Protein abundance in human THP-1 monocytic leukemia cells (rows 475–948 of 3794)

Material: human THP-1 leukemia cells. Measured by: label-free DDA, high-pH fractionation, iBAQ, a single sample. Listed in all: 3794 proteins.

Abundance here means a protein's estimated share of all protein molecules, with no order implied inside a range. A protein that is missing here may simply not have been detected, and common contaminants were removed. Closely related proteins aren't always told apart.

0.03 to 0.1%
Gene name	Accession	Protein name
ACTR2	P61160	Actin-related protein 2
CAPN1	P07384	Calpain-1 catalytic subunit
CRYZ	Q08257	Quinone oxidoreductase
DCTN2	Q13561	Dynactin subunit 2
FEN1	P39748	Flap endonuclease 1
GLOD4	Q9HC38	Glyoxalase domain-containing protein 4
HADHB	P55084	Trifunctional enzyme subunit beta, mitochondrial
LMNA	P02545	Prelamin-A/C
MAPK1	P28482	Mitogen-activated protein kinase 1
MTHFD1	P11586	C-1-tetrahydrofolate synthase, cytoplasmic
NASP	P49321	Nuclear autoantigenic sperm protein
NOP10	Q9NPE3	H/ACA ribonucleoprotein complex subunit 3
OTUB1	Q96FW1	Ubiquitin thioesterase OTUB1
SSRP1	Q08945	FACT complex subunit SSRP1
TIMM50	Q3ZCQ8	Mitochondrial import inner membrane translocase subunit TIM50
YARS1	P54577	Tyrosine--tRNA ligase, cytoplasmic

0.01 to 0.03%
Gene	Protein id	Description
ABCF2	Q9UG63	ATP-binding cassette sub-family F member 2
ACADM	P11310	Medium-chain specific acyl-CoA dehydrogenase, mitochondrial
ACADVL	P49748	Very long-chain specific acyl-CoA dehydrogenase, mitochondrial
ACLY	P53396	ATP-citrate synthase
ACO2	Q99798	Aconitate hydratase, mitochondrial
ACOT7	O00154	Cytosolic acyl coenzyme A thioester hydrolase
ACTR1A	P61163	Alpha-centractin
ADAR	P55265	Double-stranded RNA-specific adenosine deaminase
ADH5	P11766	Alcohol dehydrogenase class-3
ADI1	Q9BV57	Acireductone dioxygenase
ADSL	P30566	Adenylosuccinate lyase
AGK	Q53H12	Acylglycerol kinase, mitochondrial
AIMP1	Q12904	Aminoacyl tRNA synthase complex-interacting multifunctional protein 1
AIMP2	Q13155	Aminoacyl tRNA synthase complex-interacting multifunctional protein 2
AK3	Q9UIJ7	GTP:AMP phosphotransferase AK3, mitochondrial
ALDH2	P05091	Aldehyde dehydrogenase, mitochondrial
ALDOC	P09972	Fructose-bisphosphate aldolase C
ANXA11	P50995	Annexin A11
AP1G1	O43747	AP-1 complex subunit gamma-1
AP1M1	Q9BXS5	AP-1 complex subunit mu-1
AP2B1	P63010	AP-2 complex subunit beta
API5	Q9BZZ5	Apoptosis inhibitor 5
ARCN1	P48444	Coatomer subunit delta
ARF6	P62330	ADP-ribosylation factor 6
ARHGDIB	P52566	Rho GDP-dissociation inhibitor 2
ARPC3	O15145	Actin-related protein 2/3 complex subunit 3
ATAD3A	Q9NVI7	ATPase family AAA domain-containing protein 3A
ATP1A1	P05023	Sodium/potassium-transporting ATPase subunit alpha-1
ATP2A2	P16615	Sarcoplasmic/endoplasmic reticulum calcium ATPase 2
ATP5PB	P24539	ATP synthase peripheral stalk subunit b, mitochondrial
ATP6V1A	P38606	V-type proton ATPase catalytic subunit A
ATP6V1F	Q16864	V-type proton ATPase subunit F
BCAS2	O75934	Pre-mRNA-splicing factor SPF27
BLVRA	P53004	Biliverdin reductase A
BPNT1	O95861	3'(2'),5'-bisphosphate nucleotidase 1
BTF3	P20290	Transcription factor BTF3
BUB3	O43684	Mitotic checkpoint protein BUB3
BYSL	Q13895	Bystin
CAD	P27708	Multifunctional protein CAD
CALU	O43852	Calumenin
CAND1	Q86VP6	Cullin-associated NEDD8-dissociated protein 1
CAPZB	P47756	F-actin-capping protein subunit beta
CBR1	P16152	Carbonyl reductase [NADPH] 1
CCAR2	Q8N163	Cell cycle and apoptosis regulator protein 2
CCDC124	Q96CT7	Coiled-coil domain-containing protein 124
CD2BP2	O95400	CD2 antigen cytoplasmic tail-binding protein 2
CDC123	O75794	Translation initiation factor eIF2 assembly protein
CERS2	Q96G23	Ceramide synthase 2
CHCHD5	Q9BSY4	Coiled-coil-helix-coiled-coil-helix domain-containing protein 5
CHERP	Q8IWX8	Calcium homeostasis endoplasmic reticulum protein
CHORDC1	Q9UHD1	Cysteine and histidine-rich domain-containing protein 1
CIAO2B	Q9Y3D0	Cytosolic iron-sulfur assembly component 2B
CISD1	Q9NZ45	CDGSH iron-sulfur domain-containing protein 1
CLIC2	O15247	Chloride intracellular channel protein 2
CLUH	O75153	Clustered mitochondria protein homolog
CMPK1	P30085	UMP-CMP kinase
CMSS1	Q9BQ75	Protein CMSS1
CNDP2	Q96KP4	Cytosolic non-specific dipeptidase
COMT	P21964	Catechol O-methyltransferase
COPB1	P53618	Coatomer subunit beta
COPS7B	Q9H9Q2	COP9 signalosome complex subunit 7b
COX20	Q5RI15	Cytochrome c oxidase assembly protein COX20, mitochondrial
CPSF6	Q16630	Cleavage and polyadenylation specificity factor subunit 6
CSDE1	O75534	Cold shock domain-containing protein E1
CSE1L	P55060	Exportin-2
CSK	P41240	Tyrosine-protein kinase CSK
CSNK2A2	P19784	Casein kinase II subunit alpha'
CSTF2	P33240	Cleavage stimulation factor subunit 2
CTSC	P53634	Dipeptidyl peptidase 1
CYC1	P08574	Cytochrome c1, heme protein, mitochondrial
CZIB	Q9NWV4	CXXC motif containing zinc binding protein
DAD1	P61803	Dolichyl-diphosphooligosaccharide--protein glycosyltransferase subunit DAD1
DAP3	P51398	Small ribosomal subunit protein mS29
DBN1	Q16643	Drebrin
DBNL	Q9UJU6	Drebrin-like protein
DCP2	Q8IU60	m7GpppN-mRNA hydrolase
DCXR	Q7Z4W1	L-xylulose reductase
DDOST	P39656	Dolichyl-diphosphooligosaccharide--protein glycosyltransferase 48 kDa subunit
DDX18	Q9NVP1	ATP-dependent RNA helicase DDX18
DDX46	Q7L014	Probable ATP-dependent RNA helicase DDX46
DDX51	Q8N8A6	ATP-dependent RNA helicase DDX51
DDX6	P26196	Probable ATP-dependent RNA helicase DDX6
DIMT1	Q9UNQ2	Dimethyladenosine transferase
DKC1	O60832	H/ACA ribonucleoprotein complex subunit DKC1
DKFZp686J1372	Q5HYB6	Tyrosine-protein kinase receptor
DLST	P36957	Dihydrolipoyllysine-residue succinyltransferase component of 2-oxoglutarate dehydrogenase complex, mitochondrial
DNAJA2	O60884	DnaJ homolog subfamily A member 2
DNAJB1	P25685	DnaJ homolog subfamily B member 1
DNAJB11	Q9UBS4	DnaJ homolog subfamily B member 11
DNAJC9	Q8WXX5	DnaJ homolog subfamily C member 9
DNM2	P50570	Dynamin-2
DPM1	O60762	Dolichol-phosphate mannosyltransferase subunit 1
DYNC1LI1	Q9Y6G9	Cytoplasmic dynein 1 light intermediate chain 1
EBNA1BP2	Q99848	Probable rRNA-processing protein EBP2
ECH1	Q13011	Delta(3,5)-Delta(2,4)-dienoyl-CoA isomerase, mitochondrial
ECI1	P42126	Enoyl-CoA delta isomerase 1, mitochondrial
ECI2	O75521	Enoyl-CoA delta isomerase 2
EFHD2	Q96C19	EF-hand domain-containing protein D2
EIF1AX/EIF1AY	P47813	Eukaryotic translation initiation factor 1A, X-chromosomal
EIF2A	Q9BY44	Eukaryotic translation initiation factor 2A
EIF2B4	Q9UI10	Translation initiation factor eIF2B subunit delta
EIF2S2	P20042	Eukaryotic translation initiation factor 2 subunit 2
EIF2S3/EIF2S3B	P41091	Eukaryotic translation initiation factor 2 subunit 3
EIF3A	Q14152	Eukaryotic translation initiation factor 3 subunit A
EIF3B	P55884	Eukaryotic translation initiation factor 3 subunit B
EIF3D	O15371	Eukaryotic translation initiation factor 3 subunit D
EIF3F	O00303	Eukaryotic translation initiation factor 3 subunit F
EIF3G	O75821	Eukaryotic translation initiation factor 3 subunit G
EIF3J	O75822	Eukaryotic translation initiation factor 3 subunit J
EIF3L	Q9Y262	Eukaryotic translation initiation factor 3 subunit L
EIF4B	P23588	Eukaryotic translation initiation factor 4B
EIF4G1	Q04637	Eukaryotic translation initiation factor 4 gamma 1
EIF5	P55010	Eukaryotic translation initiation factor 5
EIF5B	O60841	Eukaryotic translation initiation factor 5B
EMG1	Q92979	Ribosomal RNA small subunit methyltransferase NEP1
EPRS1	P07814	Bifunctional glutamate/proline--tRNA ligase
ERP44	Q9BS26	Endoplasmic reticulum resident protein 44
EXOSC2	Q13868	Exosome complex component RRP4
EXOSC4	Q9NPD3	Exosome complex component RRP41
EXOSC7	Q15024	Exosome complex component RRP42
EXOSC8	Q96B26	Exosome complex component RRP43
EXOSC9	Q06265	Exosome complex component RRP45
FAF1	Q9UNN5	FAS-associated factor 1
FAH	P16930	Fumarylacetoacetase
FAM162A	Q96A26	Protein FAM162A
FARSB	Q9NSD9	Phenylalanine--tRNA ligase beta subunit
FBL	P22087	rRNA 2'-O-methyltransferase fibrillarin
FERMT3	Q86UX7	Fermitin family homolog 3
FHL3	Q13643	Four and a half LIM domains protein 3
FIS1	Q9Y3D6	Mitochondrial fission 1 protein
FKBP1A	P62942	Peptidyl-prolyl cis-trans isomerase FKBP1A
FKBP8	Q14318	Peptidyl-prolyl cis-trans isomerase FKBP8
FXN	Q16595	Frataxin, mitochondrial
G3BP1	Q13283	Ras GTPase-activating protein-binding protein 1
G3BP2	Q9UN86	Ras GTPase-activating protein-binding protein 2
G6PD	P11413	Glucose-6-phosphate 1-dehydrogenase
GABARAPL2	P60520	Gamma-aminobutyric acid receptor-associated protein-like 2
GADD45GIP1	Q8TAE8	Large ribosomal subunit protein mL64
GALE	Q14376	UDP-glucose 4-epimerase
GANAB	Q14697	Neutral alpha-glucosidase AB
GARS1	P41250	Glycine--tRNA ligase
GET3	O43681	ATPase GET3
GFM1	Q96RP9	Elongation factor G, mitochondrial
GGH	Q92820	Gamma-glutamyl hydrolase
GLRX3	O76003	Glutaredoxin-3
GLUD1	P00367	Glutamate dehydrogenase 1, mitochondrial
GMPS	P49915	GMP synthase [glutamine-hydrolyzing]
GNAI2	P04899	Guanine nucleotide-binding protein G(i) subunit alpha-2
GNB2	P62879	Guanine nucleotide-binding protein G(I)/G(S)/G(T) subunit beta-2
GNL3	Q9BVP2	Guanine nucleotide-binding protein-like 3
GRPEL1	Q9HAV7	GrpE protein homolog 1, mitochondrial
GSPT1/GSPT2	P15170	Eukaryotic peptide chain release factor GTP-binding subunit ERF3A
GSR	P00390	Glutathione reductase, mitochondrial
GSTK1	Q9Y2Q3	Glutathione S-transferase kappa 1
GTF2F1	P35269	General transcription factor IIF subunit 1
GTF2I	P78347	General transcription factor II-I
GYG1	P46976	Glycogenin-1
H1-5	P16401	Histone H1.5
HADHA	P40939	Trifunctional enzyme subunit alpha, mitochondrial
HARS1	P12081	Histidine--tRNA ligase, cytoplasmic
HBQ1	P09105	Hemoglobin subunit theta-1
HCFC1	P51610	Host cell factor 1
HDGF	P51858	Hepatoma-derived growth factor
HEXB	P07686	Beta-hexosaminidase subunit beta
HINT1	P49773	Adenosine 5'-monophosphoramidase HINT1
HK2	P52789	Hexokinase-2
HMGCS1	Q01581	Hydroxymethylglutaryl-CoA synthase, cytoplasmic
HNRNPDL	O14979	Heterogeneous nuclear ribonucleoprotein D-like
HNRNPUL1	Q9BUJ2	Heterogeneous nuclear ribonucleoprotein U-like protein 1
HNRNPUL2	Q1KMD3	Heterogeneous nuclear ribonucleoprotein U-like protein 2
HSD17B4	P51659	Peroxisomal multifunctional enzyme type 2
HYOU1	Q9Y4L1	Hypoxia up-regulated protein 1
HYPK	Q9NX55	Huntingtin-interacting protein K
IARS1	P41252	Isoleucine--tRNA ligase, cytoplasmic
IDH3A	P50213	Isocitrate dehydrogenase [NAD] subunit alpha, mitochondrial
IFT25	Q9Y547	Intraflagellar transport protein 25 homolog
IGF2BP1	Q9NZI8	Insulin-like growth factor 2 mRNA-binding protein 1
ILF2	Q12905	Interleukin enhancer-binding factor 2
IMMT	Q16891	MICOS complex subunit MIC60
IPO7	O95373	Importin-7
IQGAP1	P46940	Ras GTPase-activating-like protein IQGAP1
ISYNA1	Q9NPH2	Inositol-3-phosphate synthase 1
JPT1	Q9UK76	Jupiter microtubule associated homolog 1
KARS1	Q15046	Lysine--tRNA ligase
KPNA1	P52294	Importin subunit alpha-5
KPNA4	O00629	Importin subunit alpha-3
KRAS	P01116	GTPase KRas
LAMTOR1	Q6IAA8	Ragulator complex protein LAMTOR1
LAP3	P28838	Cytosol aminopeptidase
LARP1	Q6PKG0	La-related protein 1
LARP7	Q4G0J3	La-related protein 7
LARS1	Q9P2J5	Leucine--tRNA ligase, cytoplasmic
LASP1	Q14847	LIM and SH3 domain protein 1
LGALS1	P09382	Galectin-1
LGALS8	E9PN19	Galectin
LIMS1	P48059	LIM and senescent cell antigen-like-containing domain protein 1
LMAN2	Q12907	Vesicular integral-membrane protein VIP36
LMNB2	Q03252	Lamin-B2
LONP1	P36776	Lon protease homolog, mitochondrial
LRRC47	Q8N1G4	Leucine-rich repeat-containing protein 47
LTA4H	P09960	Leukotriene A-4 hydrolase
LYAR	Q9NX58	Cell growth-regulating nucleolar protein
LYRM4	Q9HD34	LYR motif-containing protein 4
MACROH2A1	O75367	Core histone macro-H2A.1
MAP4	P27816	Microtubule-associated protein 4
MAPRE1	Q15691	Microtubule-associated protein RP/EB family member 1
MAPRE2	Q15555	Microtubule-associated protein RP/EB family member 2
MARS1	P56192	Methionine--tRNA ligase, cytoplasmic
MAT2A	P31153	S-adenosylmethionine synthase isoform type-2
MAT2B	Q9NZL9	Methionine adenosyltransferase 2 subunit beta
MATR3	P43243	Matrin-3
MCM2	P49736	DNA replication licensing factor MCM2
MCM3	P25205	DNA replication licensing factor MCM3
MCM6	Q14566	DNA replication licensing factor MCM6
MCTS1	Q9ULC4	Malignant T-cell-amplified sequence 1
MEA1	Q16626	Male-enhanced antigen 1
MESD	Q14696	LRP chaperone MESD
MFGE8	Q08431	Lactadherin
MITD1	Q8WV92	MIT domain-containing protein 1
MIX23	Q4VC31	Protein MIX23
MLEC	Q14165	Malectin
MOB1A/MOB1B	Q9H8S9	MOB kinase activator 1A
MORF4L1	Q9UBU8	Mortality factor 4-like protein 1
MPC2	O95563	Mitochondrial pyruvate carrier 2
MPP1	Q00013	55 kDa erythrocyte membrane protein
MRI1	Q9BV20	Methylthioribose-1-phosphate isomerase
MRPL15	Q9P015	Large ribosomal subunit protein uL15m
MRPL49	Q13405	Large ribosomal subunit protein mL49
MRPS14	O60783	Small ribosomal subunit protein uS14m
MRPS22	P82650	Small ribosomal subunit protein mS22
MRPS23	Q9Y3D9	Small ribosomal subunit protein mS23
MRPS28	Q9Y2Q9	Small ribosomal subunit protein bS1m
MRPS7	Q9Y2R9	Small ribosomal subunit protein uS7m
MSH6	P52701	DNA mismatch repair protein Msh6
MSI2	Q96DH6	RNA-binding protein Musashi homolog 2
MTA2	O94776	Metastasis-associated protein MTA2
MTCH2	Q9Y6C9	Mitochondrial carrier homolog 2
MTDH	Q86UE4	Protein LYRIC
MYH9	P35579	Myosin-9
NAA15	Q9BXJ9	N-alpha-acetyltransferase 15, NatA auxiliary subunit
NAMPT	P43490	Nicotinamide phosphoribosyltransferase
NAP1L4	Q99733	Nucleosome assembly protein 1-like 4
NAPA	P54920	Alpha-soluble NSF attachment protein
NARS1	O43776	Asparagine--tRNA ligase, cytoplasmic
NAXE	Q8NCW5	NAD(P)H-hydrate epimerase
NCBP1	Q09161	Nuclear cap-binding protein subunit 1
NCSTN	Q92542	Nicastrin
NDUFA13	Q9P0J0	NADH dehydrogenase [ubiquinone] 1 alpha subcomplex subunit 13
NDUFA6	P56556	NADH dehydrogenase [ubiquinone] 1 alpha subcomplex subunit 6
NDUFA8	P51970	NADH dehydrogenase [ubiquinone] 1 alpha subcomplex subunit 8
NDUFS3	O75489	NADH dehydrogenase [ubiquinone] iron-sulfur protein 3, mitochondrial
NDUFS5	O43920	NADH dehydrogenase [ubiquinone] iron-sulfur protein 5
NDUFV1	P49821	NADH dehydrogenase [ubiquinone] flavoprotein 1, mitochondrial
NIFK	Q9BYG3	MKI67 FHA domain-interacting nucleolar phosphoprotein
NMT1	P30419	Glycylpeptide N-tetradecanoyltransferase 1
NOLC1	Q14978	Nucleolar and coiled-body phosphoprotein 1
NOP56	O00567	Nucleolar protein 56
NOSIP	Q9Y314	Nitric oxide synthase-interacting protein
NPEPPS	P55786	Puromycin-sensitive aminopeptidase
NRDC	O43847	Nardilysin
NSDHL	Q15738	Sterol-4-alpha-carboxylate 3-dehydrogenase, decarboxylating
NSFL1C	Q9UNZ2	NSFL1 cofactor p47
NSUN2	Q08J23	RNA cytosine C(5)-methyltransferase NSUN2
NUDC	Q9Y266	Nuclear migration protein nudC
NUDCD2	Q8WVJ2	NudC domain-containing protein 2
NUDT1	P36639	Oxidized purine nucleoside triphosphate hydrolase
NUDT19	A8MXV4	Acyl-coenzyme A diphosphatase NUDT19
NUDT21	O43809	Cleavage and polyadenylation specificity factor subunit 5
NUP214	P35658	Nuclear pore complex protein Nup214
NUP43	Q8NFH3	Nucleoporin Nup43
NUP62	P37198	Nuclear pore glycoprotein p62
NUP93	Q8N1F7	Nuclear pore complex protein Nup93
OCIAD1	Q9NX40	OCIA domain-containing protein 1
OLA1	Q9NTK5	Obg-like ATPase 1
OSGEP	Q9NPF4	tRNA N6-adenosine threonylcarbamoyltransferase
PAAF1	Q9BRP4	Proteasomal ATPase-associated factor 1
PAFAH1B1	P43034	Platelet-activating factor acetylhydrolase IB subunit beta
PAIP1	D6REB4	Polyadenylate-binding protein-interacting protein 1
PAK2	Q13177	Serine/threonine-protein kinase PAK 2
PARK7	Q99497	Parkinson disease protein 7
PBK	Q96KB5	Lymphokine-activated killer T-cell-originated protein kinase
PCNA	P12004	Proliferating cell nuclear antigen
PDHA1	P08559	Pyruvate dehydrogenase E1 component subunit alpha, somatic form, mitochondrial
PDHB	P11177	Pyruvate dehydrogenase E1 component subunit beta, mitochondrial
PES1	O00541	Pescadillo homolog
PFAS	O15067	Phosphoribosylformylglycinamidine synthase
PFKP	Q01813	ATP-dependent 6-phosphofructokinase, platelet type
PGLS	O95336	6-phosphogluconolactonase
PGM2	Q96G03	Phosphopentomutase
PGRMC1	O00264	Membrane-associated progesterone receptor component 1
PGRMC2	O15173	Membrane-associated progesterone receptor component 2
PHGDH	O43175	D-3-phosphoglycerate dehydrogenase
PI4KB	Q9UBF8	Phosphatidylinositol 4-kinase beta
PICALM	Q13492	Phosphatidylinositol-binding clathrin assembly protein
PIN1	Q13526	Peptidyl-prolyl cis-trans isomerase NIMA-interacting 1
PITPNB	P48739	Phosphatidylinositol transfer protein beta isoform
PKLR	P30613	Pyruvate kinase PKLR
PLIN3	O60664	Perilipin-3
PNO1	Q9NRX1	RNA-binding protein PNO1
PNPT1	Q8TCS8	Polyribonucleotide nucleotidyltransferase 1, mitochondrial
POMP	Q9Y244	Proteasome maturation protein
POR	P16435	NADPH--cytochrome P450 reductase
PPAT	Q06203	Amidophosphoribosyltransferase
PPIG	Q13427	Peptidyl-prolyl cis-trans isomerase G
PPM1G	O15355	Protein phosphatase 1G
PPME1	Q9Y570	Protein phosphatase methylesterase 1
PPP1CB	P62140	Serine/threonine-protein phosphatase PP1-beta catalytic subunit
PPP2R1A	P30153	Serine/threonine-protein phosphatase 2A 65 kDa regulatory subunit A alpha isoform
PPP2R2A	P63151	Serine/threonine-protein phosphatase 2A 55 kDa regulatory subunit B alpha isoform
PPT1	P50897	Palmitoyl-protein thioesterase 1
PRKDC	P78527	DNA-dependent protein kinase catalytic subunit
PRKRA	O75569	Interferon-inducible double-stranded RNA-dependent protein kinase activator A
PRMT5	O14744	Protein arginine N-methyltransferase 5
PRPF38A	Q8NAV1	Pre-mRNA-splicing factor 38A
PRPF4	O43172	U4/U6 small nuclear ribonucleoprotein Prp4
PSMA2	P25787	Proteasome subunit alpha type-2
PSMB3	P49720	Proteasome subunit beta type-3
PSMB4	P28070	Proteasome subunit beta type-4
PSMC2	P35998	26S proteasome regulatory subunit 7
PSMC4	P43686	26S proteasome regulatory subunit 6B
PSMC5	P62195	26S proteasome regulatory subunit 8
PSMD2	Q13200	26S proteasome non-ATPase regulatory subunit 2
PSMD3	O43242	26S proteasome non-ATPase regulatory subunit 3
PSMD4	P55036	26S proteasome non-ATPase regulatory subunit 4
PSMD5	Q16401	26S proteasome non-ATPase regulatory subunit 5
PSMD6	Q15008	26S proteasome non-ATPase regulatory subunit 6
PSMD9	O00233	26S proteasome non-ATPase regulatory subunit 9
PSMF1	Q92530	Proteasome inhibitor PI31 subunit
PSPC1	Q8WXF1	Paraspeckle component 1
PTBP3	O95758	Polypyrimidine tract-binding protein 3
PTPA	Q15257	Serine/threonine-protein phosphatase 2A activator
PTRH2	Q9Y3E5	Peptidyl-tRNA hydrolase 2, mitochondrial
PUF60	E9PQ56	Poly(U)-binding-splicing factor PUF60
PWP2	Q15269	Periodic tryptophan protein 2 homolog
PYCR1	P32322	Pyrroline-5-carboxylate reductase 1, mitochondrial
QARS1	P47897	Glutamine--tRNA ligase
QDPR	P09417	Dihydropteridine reductase
QKI	Q96PU8	KH domain-containing RNA-binding protein QKI
QPRT	Q15274	Nicotinate-nucleotide pyrophosphorylase [carboxylating]
RAB2A	P61019	Ras-related protein Rab-2A
RAD21	O60216	Double-strand-break repair protein rad21 homolog
RALA	P11233	Ras-related protein Ral-A
RALY	Q9UKM9	RNA-binding protein Raly
RARS1	P54136	Arginine--tRNA ligase, cytoplasmic
RAVER1	Q8IY67	Ribonucleoprotein PTB-binding 1
RBM14	Q96PK6	RNA-binding protein 14
RBM38/RBM24	Q9H0Z9	RNA-binding protein 38
RBM4B	Q9BQ04	RNA-binding protein 4B
RFC4	P35249	Replication factor C subunit 4
RFC5	P40937	Replication factor C subunit 5
RHEB	Q15382	GTP-binding protein Rheb
RNASEH2C	Q8TDP1	Ribonuclease H2 subunit C
RNF114	Q9Y508	E3 ubiquitin-protein ligase RNF114
RNH1	P13489	Ribonuclease inhibitor
RNPEP	Q9H4A4	Aminopeptidase B
RPL27	P61353	Large ribosomal subunit protein eL27
RPL36AL/RPL36A	Q969Q0	Ribosomal protein eL42-like
RPP30	P78346	Ribonuclease P protein subunit p30
RPS19BP1	Q86WX3	Active regulator of SIRT1
RRM1	P23921	Ribonucleoside-diphosphate reductase large subunit
RRM2	P31350	Ribonucleoside-diphosphate reductase subunit M2
RRP1B	Q14684	Ribosomal RNA processing protein 1 homolog B
RRP9	O43818	U3 small nucleolar RNA-interacting protein 2
RUVBL1	Q9Y265	RuvB-like 1
SAFB2	Q14151	Scaffold attachment factor B2
SAMM50	Q9Y512	Sorting and assembly machinery component 50 homolog
SARNP	P82979	SAP domain-containing ribonucleoprotein
SART1	O43290	U4/U6.U5 tri-snRNP-associated protein 1
SCAMP3	O14828	Secretory carrier-associated membrane protein 3
SCP2	P22307	Sterol carrier protein 2
SDF2L1	Q9HCN8	Stromal cell-derived factor 2-like protein 1
SDHA	P31040	Succinate dehydrogenase [ubiquinone] flavoprotein subunit, mitochondrial
SEC23B	Q15437	Protein transport protein Sec23B
SERPINB1	P30740	Leukocyte elastase inhibitor
SERPINB6	P35237	Serpin B6
SF1	L0R8E5	Alternative protein SF1
SF3A1	Q15459	Splicing factor 3A subunit 1
SF3A2	Q15428	Splicing factor 3A subunit 2
SF3B2	Q13435	Splicing factor 3B subunit 2
SF3B3	Q15393	Splicing factor 3B subunit 3
SH3GL1	Q99961	Endophilin-A2
SLC25A13	Q9UJS0	Electrogenic aspartate/glutamate antiporter SLC25A13, mitochondrial
SLIRP	Q9GZT3	SRA stem-loop-interacting RNA-binding protein, mitochondrial
SNAP23	O00161	Synaptosomal-associated protein 23
SNRNP200	O75643	U5 small nuclear ribonucleoprotein 200 kDa helicase
SNRNP40	Q96DI7	U5 small nuclear ribonucleoprotein 40 kDa protein
SNU13	P55769	NHP2-like protein 1
SNW1	Q6P151	SNW domain-containing protein 1
SNX2	O60749	Sorting nexin-2
SNX3	O60493	Sorting nexin-3
SORD	Q00796	Sorbitol dehydrogenase
SRM	P19623	Spermidine synthase
SRP54	P61011	Signal recognition particle subunit SRP54
SRP72	O76094	Signal recognition particle subunit SRP72
SRPRB	Q9Y5M8	Signal recognition particle receptor subunit beta
SRRM2	Q9UQ35	Serine/arginine repetitive matrix protein 2
SRSF10/SRSF12	O75494	Serine/arginine-rich splicing factor 10
SRSF11	Q05519	Serine/arginine-rich splicing factor 11
STAT5A	P42229	Signal transducer and activator of transcription 5A
STUB1	Q9UNE7	E3 ubiquitin-protein ligase CHIP
SUCLG1	P53597	Succinate--CoA ligase [ADP/GDP-forming] subunit alpha, mitochondrial
SUGT1	Q9Y2Z0	Protein SGT1 homolog
SUPT16H	Q9Y5B9	FACT complex subunit SPT16
SUPT5H	O00267	Transcription elongation factor SPT5
SYPL1	Q16563	Synaptophysin-like protein 1
TACC3	Q9Y6A5	Transforming acidic coiled-coil-containing protein 3
TBL2	Q9Y4P3	Transducin beta-like protein 2
TBL3	Q12788	Transducin beta-like protein 3
THOC3	Q96J01	THO complex subunit 3
TK1	P04183	Thymidine kinase, cytosolic
TLN1	Q9Y490	Talin-1
TM9SF3	Q9HD45	Transmembrane 9 superfamily member 3
TMCO1	Q9UM00	Calcium load-activated calcium channel
TMED2	Q15363	Transmembrane emp24 domain-containing protein 2
TMED7	Q9Y3B3	Transmembrane emp24 domain-containing protein 7
TMEM263	Q8WUH6	Transmembrane protein 263
TMPO	P42166	Lamina-associated polypeptide 2, isoform alpha
TMX1	Q9H3N1	Thioredoxin-related transmembrane protein 1
TNPO1	Q92973	Transportin-1
TPD52L1	Q16890	Tumor protein D53
TRA2A	Q13595	Transformer-2 protein homolog alpha
TRIP13	Q15645	Pachytene checkpoint protein 2 homolog
TRIP6	Q15654	Thyroid receptor-interacting protein 6
TRMT10C	Q7L0Y3	tRNA methyltransferase 10 homolog C
TSFM	P43897	Elongation factor Ts, mitochondrial
TTC9C	Q8N5M4	Tetratricopeptide repeat protein 9C
TTLL12	Q14166	Tubulin--tyrosine ligase-like protein 12
TUBB6	Q2NKY5	Tubulin beta chain
TXN2	Q99757	Thioredoxin, mitochondrial
TXNDC5	Q8NBS9	Thioredoxin domain-containing protein 5
TXNRD1	Q16881	Thioredoxin reductase 1, cytoplasmic
TYMS	P04818	Thymidylate synthase
UBA2	Q9UBT2	SUMO-activating enzyme subunit 2
UBA6	A0AVT1	Ubiquitin-like modifier-activating enzyme 6
UBAP2L	Q14157	Ubiquitin-associated protein 2-like
UBE2I	P63279	SUMO-conjugating enzyme UBC9
UBE2S	Q16763	Ubiquitin-conjugating enzyme E2 S
UBQLN4	Q9NRR5	Ubiquilin-4
UCHL5	Q9Y5K5	Ubiquitin carboxyl-terminal hydrolase isozyme L5
UCK2	Q9BZX2	Uridine-cytidine kinase 2
UFC1	Q9Y3C8	Ubiquitin-fold modifier-conjugating enzyme 1
UGP2	Q16851	UTP--glucose-1-phosphate uridylyltransferase
UPF1	Q92900	Regulator of nonsense transcripts 1
VCL	P18206	Vinculin
VCPIP1	Q96JH7	Deubiquitinating protein VCPIP1
VPS26A	O75436	Vacuolar protein sorting-associated protein 26A
VPS35	Q96QK1	Vacuolar protein sorting-associated protein 35
VTA1	Q9NP79	Vacuolar protein sorting-associated protein VTA1 homolog
WDR1	O75083	WD repeat-containing protein 1
WDR12	Q9GZL7	Ribosome biogenesis protein WDR12
WDR5	P61964	WD repeat-containing protein 5
WDR74	Q6RFH5	WD repeat-containing protein 74
XPO1	O14980	Exportin-1
XPO5	Q9HAV4	Exportin-5
XPR1	Q9UBH6	Solute carrier family 53 member 1
YRDC	Q86U90	Threonylcarbamoyl-AMP synthase
ZC3HAV1	Q7Z2W4	Zinc finger CCCH-type antiviral protein 1
ZNRD2	O60232	Protein ZNRD2